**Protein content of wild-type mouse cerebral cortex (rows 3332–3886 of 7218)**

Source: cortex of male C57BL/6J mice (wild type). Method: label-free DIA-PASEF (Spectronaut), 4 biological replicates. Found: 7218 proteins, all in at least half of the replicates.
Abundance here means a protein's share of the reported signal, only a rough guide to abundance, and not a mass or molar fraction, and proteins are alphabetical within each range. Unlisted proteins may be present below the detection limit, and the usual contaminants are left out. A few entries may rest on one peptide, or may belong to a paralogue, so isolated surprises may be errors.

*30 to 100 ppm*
- Abcc8 – ATP-binding cassette, sub-family C (CFTR/MRP), member 8
- Acin1 – Apoptotic chromatin condensation inducer in the nucleus
- Acot2 – Acyl-coenzyme A thioesterase 2, mitochondrial
- Acox1 – Peroxisomal acyl-coenzyme A oxidase 1
- Adck1 – AarF domain-containing protein kinase 1
- Afdn – Afadin
- Aifm3 – Apoptosis-inducing factor 3
- Aimp2 – Aminoacyl tRNA synthase complex-interacting multifunctional protein 2
- Amer2 – Isoform of Q8CCJ4, APC membrane recruitment protein 2
- Ankh – Mineralization regulator ANKH
- Ankrd13d – Ankyrin repeat domain-containing protein 13D
- Apool – MICOS complex subunit Mic27
- Arfgap3 – ADP-ribosylation factor GTPase-activating protein 3
- Arhgap5 – Rho GTPase-activating protein 5
- Arhgef9 – Rho guanine nucleotide exchange factor 9
- Arl1 – ADP-ribosylation factor-like protein 1
- Arl2 – ADP-ribosylation factor-like protein 2
- Armc6 – Armadillo repeat-containing protein 6
- Asap2 – Arf-GAP with SH3 domain, ANK repeat and PH domain-containing protein 2
- Babam1 – BRISC and BRCA1-A complex member 1
- BC017158 – Isoform of Q91W34, cDNA sequence BC017158
- Bnip1 – Vesicle transport protein SEC20
- Cav2 – Caveolin-2
- Cavin1 – Caveolae-associated protein 1
- Cc2d1a – Coiled-coil and C2 domain-containing protein 1A
- Ccdc85a – Coiled-coil domain-containing protein 85A
- Ccz1 – Vacuolar fusion protein CCZ1 homolog
- Celf5 – CUGBP, Elav-like family member 5
- Cfh – Complement factor H
- Ciao2b – Cytosolic iron-sulfur assembly component 2B
- Cmc2 – COX assembly mitochondrial protein 2 homolog
- Cpsf7 – Cleavage and polyadenylation specificity factor subunit 7
- Cttnbp2nl – CTTNBP2 N-terminal-like protein
- Cyp2j9 – Cytochrome P450 CYP2J9
- Dcakd – Dephospho-CoA kinase domain-containing protein
- Dctn5 – Dynactin subunit 5
- Dennd11 – DENN domain-containing protein 11
- Dhdh – Trans-1,2-dihydrobenzene-1,2-diol dehydrogenase
- Dmwd – Dystrophia myotonica WD repeat-containing protein
- Dusp14 – Dual specificity protein phosphatase 14
- Dzank1 – Double zinc ribbon and ankyrin repeat-containing protein 1
- Eif4e2 – Isoform of Q8BMB3, Eukaryotic translation initiation factor 4E type 2
- Elac1 – Zinc phosphodiesterase ELAC protein 1
- Emc8 – ER membrane protein complex subunit 8
- Enah – Protein enabled homolog
- Extl2 – Exostosin-like 2
- F3 – Tissue factor
- Faf1 – FAS-associated factor 1
- Fam171a1 – Family with sequence similarity 171, member A1
- Fat2 – Protocadherin Fat 2
- Fbxl15 – F-box/LRR-repeat protein 15
- Fgb – Fibrinogen beta chain
- Galt – Galactose-1-phosphate uridylyltransferase
- Gatc – Glutamyl-tRNA(Gln) amidotransferase subunit C, mitochondrial
- Gcat – 2-amino-3-ketobutyrate coenzyme A ligase, mitochondrial
- Gjc3 – Gap junction gamma-3 protein
- Glyr1 – Isoform of Q922P9, Putative oxidoreductase GLYR1
- Gmds – GDP-mannose 4,6 dehydratase
- Gpc5 – Glypican-5
- Grm7 – Metabotropic glutamate receptor 7
- Gss – Glutathione synthetase
- Gyg – Isoform of Q9R062, Glycogenin
- Hid1 – Protein HID1
- Hnmt – Histamine N-methyltransferase
- Hspbp1 – Hsp70-binding protein 1
- Htatsf1 – 17S U2 SnRNP complex component HTATSF1
- Il1rapl1 – Isoform of P59823, Interleukin-1 receptor accessory protein-like 1
- Ildr2 – Immunoglobulin-like domain-containing receptor 2
- Iqsec3 – IQ motif and SEC7 domain-containing protein 3
- Irgq – Immunity-related GTPase family Q protein
- Itih3 – Inter-alpha-trypsin inhibitor heavy chain H3
- Itm2c – Integral membrane protein 2C
- Jak1 – Isoform of P52332, Tyrosine-protein kinase
- Katnal1 – Katanin p60 ATPase-containing subunit A-like 1
- Kcnab1 – Voltage-gated potassium channel subunit beta-1
- Kcnj16 – Inward rectifier potassium channel 16
- Khdrbs2 – KH domain-containing, RNA-binding, signal transduction-associated protein 2
- Lama2 – Laminin subunit alpha-2
- Lamb1 – Laminin subunit beta-1
- Lamtor2 – Ragulator complex protein LAMTOR2
- Lemd3 – Inner nuclear membrane protein Man1
- Lmtk3 – Isoform of Q5XJV6, Serine/threonine-protein kinase LMTK3
- Lrrtm2 – Leucine-rich repeat transmembrane neuronal protein 2
- Lrrtm4 – Leucine-rich repeat transmembrane neuronal protein 4
- Luc7l – Putative RNA-binding protein Luc7-like 1
- Lum – Lumican
- Magee1 – Melanoma-associated antigen E1
- Med17 – Mediator of RNA polymerase II transcription subunit 17
- Mrpl11 – Large ribosomal subunit protein uL11m
- Mrpl37 – Large ribosomal subunit protein mL37
- Mrps10 – Small ribosomal subunit protein uS10m
- Mrps5 – Small ribosomal subunit protein uS5m
- Mtx3 – Metaxin 3
- Nip7 – 60S ribosome subunit biogenesis protein NIP7 homolog
- Nkiras1 – NF-kappa-B inhibitor-interacting Ras-like protein 1
- Nkrf – NF-kappa-B-repressing factor
- Ntaq1 – Protein N-terminal glutamine amidohydrolase
- Nubpl – Iron-sulfur cluster transfer protein NUBPL
- Nudt16 – U8 snoRNA-decapping enzyme
- Osbp – Oxysterol-binding protein 1
- Pcsk2 – Neuroendocrine convertase 2
- Pdpr – Pyruvate dehydrogenase phosphatase regulatory subunit, mitochondrial
- Pex11b – Peroxisomal membrane protein 11B
- Pik3ca – Phosphatidylinositol 4,5-bisphosphate 3-kinase catalytic subunit alpha isoform
- Pitpnm3 – Membrane-associated phosphatidylinositol transfer protein 3
- Plekhb1 – Pleckstrin homology domain-containing family B member 1
- Plrg1 – Pleiotropic regulator 1
- Pnkd – Probable thioesterase PNKD
- Ppm1g – Protein phosphatase 1G
- Ppp6c – Serine/threonine-protein phosphatase 6 catalytic subunit
- Prkag1 – 5'-AMP-activated protein kinase subunit gamma-1
- Prpf6 – Pre-mRNA-processing factor 6
- Psme2 – Proteasome activator complex subunit 2
- Q8WUR0 – Protein C19orf12 homolog
- Rab12 – Ras-related protein Rab-12
- Rabgap1 – Rab GTPase-activating protein 1
- Rcan2 – Calcipressin-2
- Ric8a – Chaperone Ric-8A
- Rnf214 – RING finger protein 214
- Romo1 – Reactive oxygen species modulator 1
- Rpp14 – Isoform of Q9CQH8, Ribonuclease P 14 subunit (Human)
- Rps6ka2 – Ribosomal protein S6 kinase alpha-2
- Rps6kb1 – Ribosomal protein S6 kinase beta-1
- Rundc3b – RUN domain-containing protein 3B
- Rwdd1 – RWD domain-containing protein 1
- Sbf2 – Myotubularin-related protein 13
- Scg3 – Secretogranin-3
- Sco1 – Protein SCO1 homolog, mitochondrial
- Scrg1 – Scrapie-responsive protein 1
- Sec23ip – Isoform of Q6NZC7, SEC23-interacting protein
- Selenof – Selenoprotein F
- Sf1 – Splicing factor 1
- Slc14a1 – Urea transporter 1
- Slc25a20 – Mitochondrial carnitine/acylcarnitine carrier protein
- Slc6a3 – Sodium-dependent dopamine transporter
- Slc9a6 – Sodium/hydrogen exchanger 6
- Smarcc2 – Isoform of Q6PDG5, SWI/SNF complex subunit SMARCC2
- Snrk – SNF-related serine/threonine-protein kinase
- Sphk1 – Sphingosine kinase 1
- Spire1 – Protein spire homolog 1
- Srp72 – Signal recognition particle subunit SRP72
- Stk38l – Serine/threonine-protein kinase 38-like
- Surf4 – Surfeit locus protein 4
- Tapt1 – Transmembrane anterior posterior transformation protein 1
- Tbcel – Tubulin-specific chaperone cofactor E-like protein
- Tecpr2 – Tectonin beta-propeller repeat-containing 2
- Timm8b – Mitochondrial import inner membrane translocase subunit Tim8 B
- Tmem198 – Transmembrane protein 198
- Tnks1bp1 – 182 kDa tankyrase-1-binding protein
- Tnpo2 – Transportin-2
- Tns1 – Isoform of E9Q0S6, Tensin 1
- Top2b – DNA topoisomerase 2-beta
- Trappc8 – Isoform of E9PWG2, Trafficking protein particle complex 8
- Triap1 – TP53-regulated inhibitor of apoptosis 1
- Tspyl5 – Testis-specific Y-encoded-like protein 5
- Ttc39b – Tetratricopeptide repeat protein 39B
- Ube2g1 – Ubiquitin-conjugating enzyme E2 G1
- Ube2j2 – Ubiquitin-conjugating enzyme E2 J2
- Ubxn6 – UBX domain-containing protein 6
- Urm1 – Ubiquitin-related modifier 1
- Uros – Uroporphyrinogen-III synthase
- Usp4 – Ubiquitin carboxyl-terminal hydrolase 4
- Wasf3 – Actin-binding protein WASF3
- Zfyve1 – Zinc finger FYVE domain-containing protein 1

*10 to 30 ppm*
- 2310061I04Rik – Isoform of B8JJ69, MCG141136, isoform CRA_a
- Abcd1 – ATP-binding cassette sub-family D member 1
- Abcf2 – ATP-binding cassette sub-family F member 2
- Abcf3 – ATP-binding cassette sub-family F member 3
- Acp6 – Lysophosphatidic acid phosphatase type 6
- Adam10 – Disintegrin and metalloproteinase domain-containing protein 10
- Adgrb3 – Adhesion G protein-coupled receptor B3
- Adgrg1 – Adhesion G-protein coupled receptor G1
- Adrm1 – Proteasomal ubiquitin receptor ADRM1
- Agfg2 – Arf-GAP domain and FG repeat-containing protein 2
- Ago2 – Protein argonaute-2
- Ahnak – AHNAK nucleoprotein (desmoyokin)
- Aldh1a2 – Retinal dehydrogenase 2
- Amdhd2 – N-acetylglucosamine-6-phosphate deacetylase
- Ano3 – Anoctamin-3
- Anpep – Aminopeptidase N
- Anxa2 – Annexin A2
- Ap4m1 – AP-4 complex subunit mu-1
- Apoc1 – Apolipoprotein C-I
- Aprt – Adenine phosphoribosyltransferase
- Arfip2 – Arfaptin-2
- Arhgef1 – Rho guanine nucleotide exchange factor 1
- Arhgef11 – Rho guanine nucleotide exchange factor (GEF) 11
- Arhgef33 – Rho guanine nucleotide exchange factor 33
- Arid1b – AT-rich interactive domain-containing protein 1B
- Arl6 – ADP-ribosylation factor-like protein 6
- Armcx4 – Armadillo repeat-containing, X-linked 4
- Arxes1/Arxes2 – Adipocyte-related X-chromosome expressed sequence 1
- Avl9 – Late secretory pathway protein AVL9 homolog
- Bag4 – BAG family molecular chaperone regulator 4
- Bcar3 – Breast cancer anti-estrogen resistance protein 3 homolog
- Bckdha – Isoform of P50136, 2-oxoisovalerate dehydrogenase subunit alpha
- Bet1l – BET1-like protein
- Braf – Serine/threonine-protein kinase B-raf
- Brox – BRO1 domain-containing protein BROX
- Bzw1 – eIF5-mimic protein 2
- C2cd5 – Isoform of Q7TPS5, C2 domain-containing protein 5
- C3 – Complement C3
- Cacna1b – Isoform of O55017, Voltage-dependent N-type calcium channel subunit alpha
- Calcoco1 – Calcium-binding and coiled-coil domain-containing protein 1
- Camlg – Guided entry of tail-anchored proteins factor CAMLG
- Capn1 – Calpain-1 catalytic subunit
- Cars1 – Cysteine--tRNA ligase, cytoplasmic
- Castor2 – Cytosolic arginine sensor for mTORC1 subunit 2
- Cbr3 – Carbonyl reductase [NADPH] 3
- Ccdc88a – Girdin
- Ccm2 – Cerebral cavernous malformations protein 2 homolog
- Cdc40 – Pre-mRNA-processing factor 17
- Cdc42ep4 – Cdc42 effector protein 4
- Cdh4 – Cadherin-4
- Celf1 – CUGBP Elav-like family member 1
- Celsr2 – Cadherin EGF LAG seven-pass G-type receptor 2
- Cep170b – Centrosomal protein of 170 kDa protein B
- Cers1 – Ceramide synthase 1
- Chmp7 – Charged multivesicular body protein 7
- Chn1 – N-chimaerin
- Clcn3 – H(+)/Cl(-) exchange transporter 3
- Clec16a – Protein CLEC16A
- Clvs2 – Clavesin-2
- Cmc1 – COX assembly mitochondrial protein homolog
- Col6a2 – Collagen alpha-2(VI) chain
- Commd3 – COMM domain-containing protein 3
- Coro6 – Coronin-6
- Cpq – Carboxypeptidase Q
- Cpt1a – Carnitine O-palmitoyltransferase 1, liver isoform
- Creb1 – Cyclic AMP-responsive element-binding protein 1
- Crnkl1 – Crooked neck-like protein 1
- Crybb1 – Beta-crystallin B1
- Cryzl2 – Quinone oxidoreductase-like protein 2
- Csad – Cysteine sulfinic acid decarboxylase
- Csk – Tyrosine-protein kinase CSK
- Cstf3 – Cleavage stimulation factor subunit 3
- Ctbs – Di-N-acetylchitobiase
- Ctcf – Transcriptional repressor CTCF
- Ctps1 – CTP synthase 1
- Cul5 – Cullin-5
- Cx3cr1 – CX3C chemokine receptor 1
- Cyp51a1 – Lanosterol 14-alpha demethylase
- Dab2ip – Disabled homolog 2-interacting protein
- Dars2 – Aspartate--tRNA ligase, mitochondrial
- Dcun1d2 – DCN1-like protein 2
- Ddx46 – Probable ATP-dependent RNA helicase DDX46
- Dek – Protein DEK
- Denr – Density-regulated protein
- Dguok – Deoxyguanosine kinase, mitochondrial
- Dhps – Deoxyhypusine synthase
- Dhx30 – ATP-dependent RNA helicase DHX30
- Dhx57 – Putative ATP-dependent RNA helicase DHX57
- Dip2b – Isoform of Q3UH60, DIP2 disco-interacting protein 2 homolog B (Drosophila)
- Dnajc24 – DnaJ homolog subfamily C member 24
- Dnajc3 – DnaJ homolog subfamily C member 3
- Dock9 – Isoform of Q8BIK4, Dedicator of cytokinesis protein 9
- Dpp9 – Dipeptidyl peptidase 9
- Dpy19l1 – Protein C-mannosyl-transferase DPY19L1
- Dync2i2 – Cytoplasmic dynein 2 intermediate chain 2
- Dyrk1a – Dual specificity tyrosine-phosphorylation-regulated kinase 1A
- Dyrk1b – Dual specificity tyrosine-phosphorylation-regulated kinase 1B
- Efl1 – Elongation factor-like GTPase 1
- Eif2ak2 – Interferon-induced, double-stranded RNA-activated protein kinase
- Eif2b4 – Translation initiation factor eIF2B subunit delta
- Eif5 – Eukaryotic translation initiation factor 5
- Eml1 – Echinoderm microtubule-associated protein-like 1
- Enpp5 – Ectonucleotide pyrophosphatase/phosphodiesterase family member 5
- Epm2aip1 – EPM2A-interacting protein 1
- Ermp1 – Endoplasmic reticulum metallopeptidase 1
- Erp44 – Endoplasmic reticulum resident protein 44
- Exosc10 – Exosome complex component 10
- Fam120b – Constitutive coactivator of peroxisome proliferator-activated receptor gamma
- Fam131b – Isoform of Q3TY60, Protein FAM131B
- Fam210b – Protein FAM210B, mitochondrial
- Fam234a – Protein FAM234A
- Fam91a1 – Protein FAM91A1
- Fastkd2 – FAST kinase domain-containing protein 2, mitochondrial
- Faxc – Failed axon connections homolog
- Fbxo21 – F-box only protein 21
- Fez1 – Fasciculation and elongation protein zeta-1
- Fgfr1op2 – FGFR1 oncogene partner 2 homolog
- Fgfr3 – Fibroblast growth factor receptor 3
- Flywch1 – FLYWCH-type zinc finger-containing protein 1
- Fmnl1 – Formin-like protein 1
- Fmnl2 – Formin-like protein 2
- Fnta – Protein farnesyltransferase/geranylgeranyltransferase type-1 subunit alpha
- Fntb – Isoform of Q8K2I1, Protein farnesyltransferase subunit beta
- Frmpd3 – FERM and PDZ domain-containing 3
- Gabra2 – Gamma-aminobutyric acid receptor subunit alpha-2
- Gabra3 – Gamma-aminobutyric acid receptor subunit alpha-3
- Gabrd – Gamma-aminobutyric acid receptor subunit delta
- Gamt – Guanidinoacetate N-methyltransferase
- Gar1 – H/ACA ribonucleoprotein complex subunit 1
- Gba1 – Lysosomal acid glucosylceramidase
- Gfus – GDP-L-fucose synthase
- Ggct – Gamma-glutamylcyclotransferase
- Gipc1 – PDZ domain-containing protein GIPC1
- Glb1 – Beta-galactosidase
- Glrx2 – Glutaredoxin-2, mitochondrial
- Gm21992 – Isoform of Q8C2Q3, Predicted gene 21992
- Gnpda2 – Glucosamine-6-phosphate deaminase 2
- Gpc6 – Glypican-6
- Gramd1b – Protein Aster-B
- Gria4 – Glutamate receptor 4
- Grid2ip – Delphilin
- H1fx – H1 histone family, member X
- Hace1 – E3 ubiquitin-protein ligase HACE1
- Haghl – Hydroxyacylglutathione hydrolase-like protein
- Hcfc1 – Host cell factor 1
- Hcn1 – Potassium/sodium hyperpolarization-activated cyclic nucleotide-gated channel 1
- Hdac4 – Histone deacetylase 4
- Heatr5b – HEAT repeat-containing protein 5B
- Hmgn2 – Non-histone chromosomal protein HMG-17
- Hook3 – Protein Hook homolog 3
- Hs1bp3 – HCLS1-binding protein 3
- Hspa12b – Heat shock 70 kDa protein 12B
- Hspa14 – Heat shock 70 kDa protein 14
- Htra2 – Serine protease HTRA2, mitochondrial
- Ift74 – Intraflagellar transport protein 74 homolog
- Iglon5 – IgLON family member 5
- Ilk – Scaffold protein ILK
- Inf2 – Isoform of Q0GNC1, Inverted formin-2
- Inpp5k – Inositol polyphosphate 5-phosphatase K
- Itgb8 – Integrin beta-8
- Jakmip1 – Isoform of Q8BVL9, Janus kinase and microtubule-interacting protein 1
- Jcad – Junctional cadherin 5-associated protein
- Kcna4 – Potassium voltage-gated channel subfamily A member 4
- Kcnh1 – Voltage-gated delayed rectifier potassium channel KCNH1
- Kcnh3 – Voltage-gated inwardly rectifying potassium channel KCNH3
- Kcnj4 – Inward rectifier potassium channel 4
- Kctd21 – BTB/POZ domain-containing protein KCTD21
- Kdsr – 3-ketodihydrosphingosine reductase
- Kif3b – Kinesin-like protein KIF3B
- Lamc1 – Isoform of P02468, Laminin subunit gamma-1
- Lamp1 – Lysosome-associated membrane glycoprotein 1
- Larp7 – La-related protein 7
- Lars2 – Probable leucine--tRNA ligase, mitochondrial
- Lgmn – Legumain
- Lims1 – LIM and senescent cell antigen-like-containing domain protein 1
- Lpcat4 – Lysophospholipid acyltransferase LPCAT4
- Lrfn4 – Leucine-rich repeat and fibronectin type-III domain-containing protein 4
- Lrrc1 – Leucine-rich repeat-containing protein 1
- Lrrc4c – Leucine-rich repeat-containing protein 4C
- Lrrc7 – Leucine-rich repeat-containing protein 7
- Lrrc8a – Volume-regulated anion channel subunit LRRC8A
- Lrrc8c – Volume-regulated anion channel subunit LRRC8C
- Lsm1 – U6 snRNA-associated Sm-like protein LSm1
- Lsm6 – U6 snRNA-associated Sm-like protein LSm6
- Lztfl1 – Leucine zipper transcription factor-like protein 1
- Lzts1 – Leucine zipper putative tumor suppressor 1
- Magi3 – Membrane-associated guanylate kinase, WW and PDZ domain-containing protein 3
- Map2k5 – Dual specificity mitogen-activated protein kinase kinase 5
- Mapk9 – Mitogen-activated protein kinase 9
- Mars2 – Methionine--tRNA ligase, mitochondrial
- Maz – Isoform of P56671, Myc-associated zinc finger protein
- Mb21d2 – Isoform of Q8C525, MCG125361, isoform CRA_a
- Me2 – NAD-dependent malic enzyme, mitochondrial
- Med1 – Mediator of RNA polymerase II transcription subunit 1
- Mef2d – Myocyte-specific enhancer factor 2D
- Mest – Mesoderm-specific transcript protein
- Mfsd10 – Major facilitator superfamily domain-containing protein 10
- Mia2 – Melanoma inhibitory activity protein 2
- Micall1 – MICAL-like protein 1
- Mocs2 – Isoform of Q9Z223, Molybdopterin synthase sulfur carrier subunit
- Morn4 – MORN repeat-containing protein 4
- Mpdu1 – Mannose-P-dolichol utilization defect 1 protein
- Mrpl1 – Large ribosomal subunit protein uL1m
- Mrpl17 – Large ribosomal subunit protein bL17m
- Mrpl22 – Large ribosomal subunit protein uL22m
- Mrpl3 – Large ribosomal subunit protein uL3m
- Mrpl45 – Large ribosomal subunit protein mL45
- Mrpl50 – Large ribosomal subunit protein mL50
- Mrpl54 – Large ribosomal subunit protein mL54
- Mrps25 – Small ribosomal subunit protein mS25
- Mrps27 – Small ribosomal subunit protein mS27
- Mt2 – Metallothionein-2
- Mterf2 – Transcription termination factor 2, mitochondrial
- Mtmr7 – Phosphatidylinositol-3-phosphate phosphatase MTMR7
- Myo1b – Unconventional myosin-Ib
- Naa25 – N-alpha-acetyltransferase 25, NatB auxiliary subunit
- Ncbp1 – Nuclear cap-binding protein subunit 1
- Nck2 – Cytoplasmic protein NCK2
- Ncln – BOS complex subunit NCLN
- Nelfcd – Negative elongation factor D
- Neto2 – Neuropilin and tolloid-like protein 2
- Nfib – Nuclear factor 1 B-type
- Nipa1 – Magnesium transporter NIPA1
- Nmt2 – Glycylpeptide N-tetradecanoyltransferase 2
- Nop56 – Nucleolar protein 56
- Nop58 – Nucleolar protein 58
- Nrip2 – Nuclear receptor-interacting protein 2
- Nsg2 – Neuronal vesicle trafficking-associated protein 2
- Nsmf – NMDA receptor synaptonuclear signaling and neuronal migration factor
- Nudcd1 – NudC domain-containing protein 1
- Nudcd2 – NudC domain-containing protein 2
- Nudt16l1 – Tudor-interacting repair regulator protein
- Nudt7 – Peroxisomal coenzyme A diphosphatase NUDT7
- Nudt9 – ADP-ribose pyrophosphatase, mitochondrial
- Nup93 – Nuclear pore complex protein Nup93
- Nwd2 – NACHT and WD repeat domain-containing protein 2
- Ogfr – Opioid growth factor receptor
- Osgep – Isoform of Q8BWU5, Probable tRNA N6-adenosine threonylcarbamoyltransferase
- Otulin – Ubiquitin thioesterase otulin
- Oxa1l – Mitochondrial inner membrane protein OXA1L
- Oxsr1 – Serine/threonine-protein kinase OSR1
- P2ry12 – P2Y purinoceptor 12
- Pacsin3 – Protein kinase C and casein kinase II substrate protein 3
- Palmd – Palmdelphin
- Pank4 – 4'-phosphopantetheine phosphatase
- Pcdh17 – Protocadherin 17
- Pcdh7 – Isoform of A0A0A6YY83, Protocadherin 7
- Pcyt1b – Choline-phosphate cytidylyltransferase B
- Pdcd4 – Programmed cell death protein 4
- Peg3 – Paternally-expressed gene 3 protein
- Penk – Proenkephalin-A
- Pex5 – Peroxisomal targeting signal 1 receptor
- Pgap1 – GPI inositol-deacylase
- Pgm2 – Phosphopentomutase
- Phf5a – PHD finger-like domain-containing protein 5A
- Phkb – Phosphorylase b kinase regulatory subunit beta
- Phkg2 – Phosphorylase b kinase gamma catalytic chain, liver/testis isoform
- Pi4k2a – Phosphatidylinositol 4-kinase type 2-alpha
- Pkp4 – Plakophilin-4
- Plaat3 – Phospholipase A and acyltransferase 3
- Plch2 – Isoform of A2AP18, Phosphoinositide phospholipase C
- Plgrkt – Plasminogen receptor (KT)
- Plpp1 – Phospholipid phosphatase 1
- Pls1 – Plastin-1
- Plxnc1 – Plexin-C1
- Plxnd1 – Plexin-D1
- Pmm2 – Phosphomannomutase 2
- Pmpcb – Mitochondrial-processing peptidase subunit beta
- Poldip2 – Polymerase delta-interacting protein 2
- Ppm1b – Isoform of P36993, Ppm1b protein
- Ppm1f – Protein phosphatase 1F
- Ppp1r11 – E3 ubiquitin-protein ligase PPP1R11
- Ppp1r3f – Protein phosphatase 1 regulatory subunit 3F
- Ppp6r1 – Serine/threonine-protein phosphatase 6 regulatory subunit 1
- Prp4k – Serine/threonine-protein kinase PRP4 homolog
- Prpf4 – U4/U6 small nuclear ribonucleoprotein Prp4
- Prrt3 – Proline-rich transmembrane protein 3
- Ptpmt1 – Phosphatidylglycerophosphatase and protein-tyrosine phosphatase 1
- Ptprj – Receptor-type tyrosine-protein phosphatase eta
- Rab11fip2 – Rab11 family-interacting protein 2
- Rab22a – Ras-related protein Rab-22A
- Rab27b – Ras-related protein Rab-27B
- Rab33a – Ras-related protein Rab-33A
- Rab37 – Isoform of Q9JKM7, RAB37, member of RAS oncogene family, isoform CRA_a
- Rabgef1 – Rab5 GDP/GTP exchange factor
- Rabl3 – Rab-like protein 3
- Rac2 – Ras-related C3 botulinum toxin substrate 2
- Rap1gap2 – Rap1 GTPase-activating protein 2
- Renbp – N-acylglucosamine 2-epimerase
- Reps2 – RalBP1-associated Eps domain-containing protein 2
- Rilpl1 – RILP-like protein 1
- Rims3 – Regulating synaptic membrane exocytosis protein 3
- Rpl22l1 – Ribosomal protein eL22-like 1
- Rprd1b – Regulation of nuclear pre-mRNA domain-containing protein 1B
- Rps15 – Small ribosomal subunit protein uS19
- Rps6ka3 – Ribosomal protein S6 kinase alpha-3
- Rrm2b – Ribonucleoside-diphosphate reductase subunit M2 B
- Rtn2 – Reticulon-2
- Rtn4ip1 – NAD(P)H oxidoreductase RTN4IP1, mitochondrial
- Rtp2 – Receptor-transporting protein 2
- Sars2 – Serine--tRNA ligase, mitochondrial
- Scfd1 – Sec1 family domain-containing protein 1
- Scfd2 – Sec1 family domain-containing protein 2
- Scn3a – Sodium channel protein type 3 subunit alpha
- Scn8a – Isoform of Q9WTU3, Sodium channel protein
- Scyl1 – N-terminal kinase-like protein
- Sec16a – Protein transport protein Sec16A
- Sec61a1 – Protein transport protein Sec61 subunit alpha isoform 1
- Sel1l – Protein sel-1 homolog 1
- Sgcb – Beta-sarcoglycan
- Sgpl1 – Sphingosine-1-phosphate lyase 1
- Sh2d5 – SH2 domain-containing protein 5
- Sh3kbp1 – SH3 domain-containing kinase-binding protein 1
- Shc3 – SHC-transforming protein 3
- Slc16a2 – Monocarboxylate transporter 8
- Slc24a2 – Sodium/potassium/calcium exchanger 2
- Slc25a14 – Brain mitochondrial carrier protein 1
- Slc25a19 – Mitochondrial thiamine pyrophosphate carrier
- Slc27a2 – Long-chain fatty acid transport protein 2
- Slc2a13 – Proton myo-inositol cotransporter
- Slc39a12 – Zinc transporter ZIP12
- Slc39a14 – Metal cation symporter ZIP14
- Slk – STE20-like serine/threonine-protein kinase
- Slmap – Sarcolemmal membrane-associated protein
- Smarca5 – SWI/SNF-related matrix-associated actin-dependent regulator of chromatin subfamily A member 5
- Smpdl3a – Cyclic GMP-AMP phosphodiesterase SMPDL3A
- Snap29 – Synaptosomal-associated protein 29
- Snrpb2 – U2 small nuclear ribonucleoprotein B''
- Snrpc – U1 small nuclear ribonucleoprotein C
- Snx17 – Sorting nexin-17
- Snx7 – Isoform of Q9CY18, Sorting nexin-7
- Son – Isoform of Q9QX47, Protein SON
- Sparc – SPARC
- Spcs1 – Isoform of Q9D958, Signal peptidase complex subunit 1
- Spcs3 – Signal peptidase complex subunit 3
- Spock1 – Isoform of Q62288, Sparc/osteonectin, cwcv and kazal-like domains proteoglycan 1
- Sqor – Sulfide:quinone oxidoreductase, mitochondrial
- Sqstm1 – Sequestosome-1
- Srp14 – Signal recognition particle 14 kDa protein
- Stat5a – Signal transducer and activator of transcription 5A
- Stk11 – Serine/threonine-protein kinase STK11
- Strada – STE20-related kinase adapter protein alpha
- Strbp – Spermatid perinuclear RNA-binding protein
- Stx5 – Syntaxin-5
- Stxbp3 – Syntaxin-binding protein 3
- Sumf1 – Formylglycine-generating enzyme
- Syt11 – Synaptotagmin-11
- Syt13 – Synaptotagmin-13
- Tars3 – Threonine--tRNA ligase 2, cytoplasmic
- Tbce – Tubulin-specific chaperone E
- Tgm2 – Protein-glutamine gamma-glutamyltransferase 2
- Thtpa – Thiamine-triphosphatase
- Timm17a – Mitochondrial import inner membrane translocase subunit Tim17-A
- Tjp2 – Tight junction protein 2
- Tk2 – Thymidine kinase 2, mitochondrial
- Tln1 – Talin-1
- Tmcc1 – Transmembrane and coiled-coil domains protein 1
- Tmem120a – Transmembrane protein 120A
- Tmem245 – Transmembrane protein 245
- Tmem68 – DGAT1/2-independent enzyme synthesizing storage lipids
- Tnpo3 – Transportin-3
- Tomm34 – Mitochondrial import receptor subunit TOM34
- Tor2a – Torsin-2A
- Tpbg – Trophoblast glycoprotein
- Tpk1 – Thiamine pyrophosphokinase 1
- Trappc14 – Trafficking protein particle complex subunit 14
- Trappc2l – Trafficking protein particle complex subunit 2-like protein
- Trappc5 – Trafficking protein particle complex subunit 5
- Trappc6b – Trafficking protein particle complex subunit 6B
- Tsen34 – Isoform of Q8BMZ5, tRNA-splicing endonuclease subunit Sen34
- Ttyh3 – Protein tweety homolog 3
- Tyro3 – Tyrosine-protein kinase receptor TYRO3
- Uap1 – Isoform of Q91YN5, UDP-N-acetylhexosamine pyrophosphorylase
- Uba5 – Ubiquitin-like modifier-activating enzyme 5
- Ube2e2 – Ubiquitin-conjugating enzyme E2 E2
- Ube2j1 – Isoform of Q9JJZ4, Ubiquitin-conjugating enzyme E2 J1
- Ubl3 – Ubiquitin-like protein 3
- Ubtd2 – Ubiquitin domain-containing protein 2
- Ubtf – Nucleolar transcription factor 1
- Upf1 – Regulator of nonsense transcripts 1
- Upp1 – Uridine phosphorylase 1
- Usp22 – Ubiquitin carboxyl-terminal hydrolase 22
- Vamp4 – Vesicle-associated membrane protein 4
- Vps18 – Vacuolar protein sorting-associated protein 18 homolog
- Vps8 – Vacuolar protein sorting-associated protein 8 homolog
- Washc1 – WASH complex subunit 1
- Wdr24 – GATOR2 complex protein WDR24
- Wdr45 – WD repeat domain phosphoinositide-interacting protein 4
- Xpo5 – Exportin-5
- Yme1l1 – ATP-dependent zinc metalloprotease YME1L1
- Zbtb18 – Zinc finger and BTB domain-containing protein 18